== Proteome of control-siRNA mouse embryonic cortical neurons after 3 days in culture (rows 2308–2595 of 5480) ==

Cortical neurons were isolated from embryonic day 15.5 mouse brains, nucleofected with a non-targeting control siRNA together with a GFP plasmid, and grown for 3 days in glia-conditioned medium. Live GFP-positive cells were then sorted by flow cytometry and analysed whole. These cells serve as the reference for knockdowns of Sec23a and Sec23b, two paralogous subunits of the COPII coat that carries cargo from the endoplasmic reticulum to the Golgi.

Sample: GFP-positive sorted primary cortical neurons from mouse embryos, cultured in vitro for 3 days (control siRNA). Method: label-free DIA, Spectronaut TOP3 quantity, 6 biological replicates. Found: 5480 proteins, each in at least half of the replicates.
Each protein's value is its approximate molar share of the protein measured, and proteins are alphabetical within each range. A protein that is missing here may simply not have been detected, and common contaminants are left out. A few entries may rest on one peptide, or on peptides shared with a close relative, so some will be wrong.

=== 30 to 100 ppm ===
symbol	protein_name
Aatf	Protein AATF
Abi1	Abl interactor 1
Acaa2	3-ketoacyl-CoA thiolase, mitochondrial
Acox1	Peroxisomal acyl-coenzyme A oxidase 1
Acsl3	Fatty acid CoA ligase Acsl3
Acss1	Acetyl-coenzyme A synthetase 2-like, mitochondrial
Agpat1	1-acyl-sn-glycerol-3-phosphate acyltransferase alpha
Akap12	A-kinase anchor protein 12
Akap8l	A-kinase anchor protein 8-like
Aldh1l1	Cytosolic 10-formyltetrahydrofolate dehydrogenase
Alyref2	Aly/REF export factor 2
Amz2	Archaemetzincin-2
Anapc1	Anaphase-promoting complex subunit 1
Anapc4	Anaphase-promoting complex subunit 4
Anapc5	Anaphase-promoting complex subunit 5
Ap2a1	AP-2 complex subunit alpha-1
Ap3b1	AP-3 complex subunit beta-1
Ap3m1	AP-3 complex subunit mu-1
Apeh	Acylamino-acid-releasing enzyme
Apip	Methylthioribulose-1-phosphate dehydratase
Arfgap1	ADP-ribosylation factor GTPase-activating protein 1
Arhgap12	Rho GTPase-activating protein 12
Arih1	E3 ubiquitin-protein ligase ARIH1
Armc1	Armadillo repeat-containing protein 1
Asf1a	Histone chaperone ASF1A
Aspscr1	Tether containing UBX domain for GLUT4
Atf7ip	Activating transcription factor 7-interacting protein 1
Bag5	BAG family molecular chaperone regulator 5
Bccip	BRCA2 and CDKN1A-interacting protein
Bcl2l1	Bcl-2-like protein 1
Bcr	Breakpoint cluster region protein
Borcs5	BLOC-1-related complex subunit 5
Brk1	Protein BRICK1
Cacna2d1	Voltage-dependent calcium channel subunit alpha-2/delta-1
Camk2g	Calcium/calmodulin-dependent protein kinase type II subunit gamma
Camsap2	Calmodulin-regulated spectrin-associated protein 2
Camsap3	Calmodulin-regulated spectrin-associated protein 3
Cbl	E3 ubiquitin-protein ligase CBL
Cbx8	Chromobox protein homolog 8
Ccdc137	Coiled-coil domain-containing protein 137
Ccdc25	Coiled-coil domain-containing protein 25
Ccdc88a	Girdin
Ccs	Copper chaperone for superoxide dismutase
Cdc23	Cell division cycle protein 23 homolog
Cdh2	Cadherin-2
Cdk17	Cyclin-dependent kinase 17
Cdk5	Cyclin-dependent kinase 5
Chlsn	Cholesin
Chmp2b	Charged multivesicular body protein 2b
Clgn	Calmegin
Cnot9	CCR4-NOT transcription complex subunit 9
Commd7	COMM domain-containing protein 7
Coq9	Ubiquinone biosynthesis protein COQ9, mitochondrial
Coro2b	Coronin-2B
Coro7	Coronin-7
Cox20	Cytochrome c oxidase assembly protein COX20, mitochondrial
Cpsf1	Cleavage and polyadenylation specificity factor subunit 1
Crat	Carnitine O-acetyltransferase
Creld1	Protein disulfide isomerase Creld1
Creld2	Protein disulfide isomerase Creld2
Csnk1d	Casein kinase I isoform delta
Cstb	Cystatin-B
Ctdspl2	CTD small phosphatase-like protein 2
Cth	Cystathionine gamma-lyase
Ctnnd2	Catenin delta-2
Ctr9	RNA polymerase-associated protein CTR9 homolog
Dctpp1	dCTP pyrophosphatase 1
Ddx18	ATP-dependent RNA helicase DDX18
Decr1	2,4-dienoyl-CoA reductase [(3E)-enoyl-CoA-producing], mitochondrial
Dhx30	ATP-dependent RNA helicase DHX30
Dlg4	Disks large homolog 4
Dnajc19	Mitochondrial import inner membrane translocase subunit TIM14
Dsp	Desmoplakin
Eef1akmt2	EEF1A lysine methyltransferase 2
Egln1	Egl nine homolog 1
Elp4	Elongator complex protein 4
Eri3	ERI1 exoribonuclease 3
Exoc3	Exocyst complex component 3
Exoc4	Exocyst complex component 4
Exosc8	Exosome complex component RRP43
Fam133b	Protein FAM133B
Fam210a	Protein FAM210A
Fkbp15	FK506-binding protein 15
Flot1	Flotillin-1
Frmd4a	FERM domain-containing protein 4A
Fundc2	FUN14 domain-containing protein 2
Gabpa	GA-binding protein alpha chain
Galnt2	Polypeptide N-acetylgalactosaminyltransferase 2
Gatd1	Glutamine amidotransferase-like class 1 domain-containing protein 1
Ggps1	Geranylgeranyl pyrophosphate synthase
Ghitm	Growth hormone-inducible transmembrane protein
Gigyf2	GRB10-interacting GYF protein 2
Gmpr2	GMP reductase 2
Gnpda1	Glucosamine-6-phosphate deaminase 1
Gpalpp1	GPALPP motifs-containing protein 1
Gpkow	G-patch domain and KOW motifs-containing protein
Grhpr	Glyoxylate reductase/hydroxypyruvate reductase
Grsf1	G-rich sequence factor 1
Gtf2a1	Transcription initiation factor IIA subunit 1
Gtf3c5	General transcription factor 3C polypeptide 5
Hdac1	Histone deacetylase 1
Hip1	Huntingtin-interacting protein 1
Hsbp1	Heat shock factor-binding protein 1
Hspa13	Heat shock 70 kDa protein 13
Insm1	Insulinoma-associated protein 1
Ipo11	Importin-11
Iqgap1	Ras GTPase-activating-like protein IQGAP1
Irf2bp2	Interferon regulatory factor 2-binding protein 2
Irf2bpl	Probable E3 ubiquitin-protein ligase IRF2BPL
Islr2	Immunoglobulin superfamily containing leucine-rich repeat protein 2
Isy1	Pre-mRNA-splicing factor ISY1 homolog
Itgb1	Integrin beta-1
Iws1	Protein IWS1 homolog
Kdm1a	Lysine-specific histone demethylase 1A
Kdm3b	Lysine-specific demethylase 3B
Lancl2	LanC-like protein 2
Lbh	Protein LBH
Ldah	Lipid droplet-associated hydrolase
Lemd3	Inner nuclear membrane protein Man1
Lims1	LIM and senescent cell antigen-like-containing domain protein 1
Lin7c	Protein lin-7 homolog C
Lman2l	VIP36-like protein
M6pr	Cation-dependent mannose-6-phosphate receptor
Mapk8ip3	C-Jun-amino-terminal kinase-interacting protein 3
Mapk9	Mitogen-activated protein kinase 9
Maz	Myc-associated zinc finger protein
Mdp1	Magnesium-dependent phosphatase 1
Me2	NAD-dependent malic enzyme, mitochondrial
Med6	Mediator of RNA polymerase II transcription subunit 6
Metap2	Methionine aminopeptidase 2
Mff	Mitochondrial fission factor
Mfge8	Lactadherin
Mllt3	Protein AF-9
Mmgt1	ER membrane protein complex subunit 5
Mri1	Methylthioribose-1-phosphate isomerase
Mrpl11	Large ribosomal subunit protein uL11m
Mrpl14	Large ribosomal subunit protein uL14m
Mrpl16	Large ribosomal subunit protein uL16m
Mrpl21	Large ribosomal subunit protein bL21m
Mrpl22	Large ribosomal subunit protein uL22m
Mrpl38	Large ribosomal subunit protein mL38
Mrpl44	Large ribosomal subunit protein mL44
Mrpl47	Large ribosomal subunit protein uL29m
Mrpl50	Large ribosomal subunit protein mL50
Mthfd1l	Monofunctional C1-tetrahydrofolate synthase, mitochondrial
Mthfd2	Bifunctional methylenetetrahydrofolate dehydrogenase/cyclohydrolase, mitochondrial
Mtres1	Mitochondrial transcription rescue factor 1
Mvb12b	Multivesicular body subunit 12B
Mycbp	c-Myc-binding protein
Myl6b	Myosin light chain 6B
Myo1b	Unconventional myosin-Ib
Natd1	Protein NATD1
Nav1	Neuron navigator 1
Ncor2	Nuclear receptor corepressor 2
Ndrg1	Protein NDRG1
Ndufa11	NADH dehydrogenase [ubiquinone] 1 alpha subcomplex subunit 11
Nek9	Serine/threonine-protein kinase Nek9
Nhlrc2	NHL repeat-containing protein 2
Nipbl	Nipped-B-like protein
Nle1	Notchless protein homolog 1
Nol4	Nucleolar protein 4
Nol4l	Nucleolar protein 4-like
Nop10	H/ACA ribonucleoprotein complex subunit 3
Nop16	Nucleolar protein 16
Nr2c2	Nuclear receptor subfamily 2 group C member 2
Nrf1	Nuclear respiratory factor 1
Nsd2	Histone-lysine N-methyltransferase NSD2
Nsg1	Neuronal vesicle trafficking-associated protein 1
Ntmt1	N-terminal Xaa-Pro-Lys N-methyltransferase 1
Nudt10/Nudt11	Diphosphoinositol polyphosphate phosphohydrolase 3-alpha
Nup107	Nuclear pore complex protein Nup107
Nup133	Nuclear pore complex protein Nup133
Nup54	Nuclear pore complex protein Nup54
Nup88	Nuclear pore complex protein Nup88
Otud4	OTU domain-containing protein 4
Otud6b	Deubiquitinase OTUD6B
P4ha1	Prolyl 4-hydroxylase subunit alpha-1
Parva	Alpha-parvin
Pccb	Propionyl-CoA carboxylase beta chain, mitochondrial
Pcm1	Pericentriolar material 1 protein
Pcyox1	Prenylcysteine oxidase 1
Pdcd6	Programmed cell death protein 6
Pdk3	[Pyruvate dehydrogenase (acetyl-transferring)] kinase isozyme 3, mitochondrial
Pfkl	ATP-dependent 6-phosphofructokinase, liver type
Phf14	PHD finger protein 14
Phf21a	PHD finger protein 21A
Pkia	cAMP-dependent protein kinase inhibitor alpha
Plcb1	1-phosphatidylinositol 4,5-bisphosphate phosphodiesterase beta-1
Poglut1	Protein O-glucosyltransferase 1
Pou3f2	POU domain, class 3, transcription factor 2
Ppa2	Inorganic pyrophosphatase 2, mitochondrial
Ppie	Peptidyl-prolyl cis-trans isomerase E
Ppp1r8	Nuclear inhibitor of protein phosphatase 1
Ppp4r1	Serine/threonine-protein phosphatase 4 regulatory subunit 1
Ppp4r3a	Serine/threonine-protein phosphatase 4 regulatory subunit 3A
Ppp6c	Serine/threonine-protein phosphatase 6 catalytic subunit
Prp4k	Serine/threonine-protein kinase PRP4 homolog
Prrc2b	Protein PRRC2B
Ptbp3	Polypyrimidine tract-binding protein 3
Ptcd1	Pentatricopeptide repeat-containing protein 1, mitochondrial
Ptcd3	Small ribosomal subunit protein mS39
Ptk2	Focal adhesion kinase 1
Ptpn23	Tyrosine-protein phosphatase non-receptor type 23
Ptrhd1	Putative peptidyl-tRNA hydrolase PTRHD1
Pum3	Pumilio homolog 3
Purb	Transcriptional regulator protein Pur-beta
Q3TQI7	Splicing factor C9orf78 homolog
Q8K039	Uncharacterized protein KIAA1143 homolog
Q922M7	Ashwin
Rab3c	Ras-related protein Rab-3C
Rb1cc1	RB1-inducible coiled-coil protein 1
Rcor1	REST corepressor 1
Reep2	Receptor expression-enhancing protein 2
Ric8a	Chaperone Ric-8A
Rif1	Telomere-associated protein RIF1
Rims1	Regulating synaptic membrane exocytosis protein 1
Rngtt	mRNA-capping enzyme
Rnh1	Ribonuclease inhibitor
Rpa2	Replication protein A 32 kDa subunit
Rpap3	RNA polymerase II-associated protein 3
Rpl32	Large ribosomal subunit protein eL32
Rps29	Small ribosomal subunit protein uS14
Rps6ka5	Ribosomal protein S6 kinase alpha-5
Rrp15	RRP15-like protein
Rsu1	Ras suppressor protein 1
Safb2	Scaffold attachment factor B2
Samhd1	Deoxynucleoside triphosphate triphosphohydrolase SAMHD1
Sar1a	Small COPII coat GTPase SAR1A
Scarb2	Lysosome membrane protein 2
Sec23b	Protein transport protein Sec23B
Sec62	Translocation protein SEC62
Senp7	Sentrin-specific protease 7
Sgtb	Small glutamine-rich tetratricopeptide repeat-containing protein beta
Slc25a10	Mitochondrial dicarboxylate carrier
Slu7	Pre-mRNA-splicing factor SLU7
Smarcal1	SWI/SNF-related matrix-associated actin-dependent regulator of chromatin subfamily A-like protein 1
Snap25	Synaptosomal-associated protein 25
Snca	Alpha-synuclein
Snip1	Smad nuclear-interacting protein 1
Snrnp27	U4/U6.U5 small nuclear ribonucleoprotein 27 kDa protein
Spcs3	Signal peptidase complex subunit 3
Specc1l	Cytospin-A
Ss18	Protein SSXT
Ssr4	Translocon-associated protein subunit delta
Stag2	Cohesin subunit SA-2
Stk24	Serine/threonine-protein kinase 24
Stmn2	Stathmin-2
Strn3	Striatin-3
Stt3b	Dolichyl-diphosphooligosaccharide--protein glycosyltransferase subunit STT3B
Suds3	Sin3 histone deacetylase corepressor complex component SDS3
Supt4h1a/Supt4h1b	Transcription elongation factor SPT4-A
Syn3	Synapsin-3
Syne2	Nesprin-2
Synj1	Synaptojanin-1
Tamm41	Phosphatidate cytidylyltransferase, mitochondrial
Tceal5	Transcription elongation factor A protein-like 5
Thoc6	THO complex subunit 6 homolog
Tjp1	Tight junction protein 1
Tkfc	Triokinase/FMN cyclase
Tmem11	Transmembrane protein 11, mitochondrial
Tollip	Toll-interacting protein
Tor1aip1	Torsin-1A-interacting protein 1
Trim3	Tripartite motif-containing protein 3
Trim33	E3 ubiquitin-protein ligase TRIM33
Ttc5	Tetratricopeptide repeat protein 5
Ttc9b	Tetratricopeptide repeat protein 9B
Uba5	Ubiquitin-like modifier-activating enzyme 5
Ugp2	UTP--glucose-1-phosphate uridylyltransferase
Unc119b	Protein unc-119 homolog B
Uros	Uroporphyrinogen-III synthase
Usp4	Ubiquitin carboxyl-terminal hydrolase 4
Vasp	Vasodilator-stimulated phosphoprotein
Vcpip1	Deubiquitinating protein VCPIP1
Vma22	Vacuolar ATPase assembly protein VMA22
Vps26a	Vacuolar protein sorting-associated protein 26A
Vps28	Vacuolar protein sorting-associated protein 28 homolog
Vps36	Vacuolar protein-sorting-associated protein 36
Vps4a	Vacuolar protein sorting-associated protein 4A
Wac	WW domain-containing adapter protein with coiled-coil
Washc1	WASH complex subunit 1
Washc2	WASH complex subunit 2
Wdr37	WD repeat-containing protein 37
Wdr47	WD repeat-containing protein 47
Wipf2	WAS/WASL-interacting protein family member 2
Yes1	Tyrosine-protein kinase Yes
Zfp91	E3 ubiquitin-protein ligase ZFP91
Znf250	Zinc finger protein 250
Zwint	Outer kinetochore KNL1 complex subunit ZWINT